# SAOUHSC_00838, DUF1963 domain-containing protein in Staphylococcus aureus

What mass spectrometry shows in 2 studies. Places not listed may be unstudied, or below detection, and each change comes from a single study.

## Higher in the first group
• monensin-resistant mutant 1 vs susceptible parent strain [Staphylococcus aureus USA300 JE2 strains grown in Mueller-Hinton broth]: 2.7x (n=2)
• monensin-resistant mutant 2 vs susceptible parent strain [Staphylococcus aureus USA300 JE2 strains grown in Mueller-Hinton broth]: 1.8x (n=2)
• monensin-resistant mutant 3 vs susceptible parent strain [Staphylococcus aureus USA300 JE2 strains grown in Mueller-Hinton broth]: 2.5x (n=2)
• monensin-resistant mutant 4 vs susceptible parent strain [Staphylococcus aureus USA300 JE2 strains grown in Mueller-Hinton broth]: 1.7x (n=2)
• 3.13 µM I16 vs DMSO, stationary phase [Staphylococcus aureus NCTC 8325 cultures in stationary growth phase]: 2.3x (n=3)